== SCO3761 Uncharacterized protein, Streptomyces coelicolor ==

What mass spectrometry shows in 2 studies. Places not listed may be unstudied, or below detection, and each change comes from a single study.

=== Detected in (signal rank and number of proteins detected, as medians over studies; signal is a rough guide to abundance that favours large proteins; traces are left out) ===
- cultured cells | no. 1000 of 1600 (2 studies, 990 to 1100)

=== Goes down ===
- 65 h vs 33 h after inoculation (after vs before phosphate depletion), in mycelium of Streptomyces coelicolor M1152 from batch fermentations: 1.7× (n=3)
- atrA overexpression vs empty vector, both in scbA deletion strain, 27 h, in Streptomyces coelicolor A3(2) scbA deletion strains grown on solid 79NG medium: 1.8× (n=3)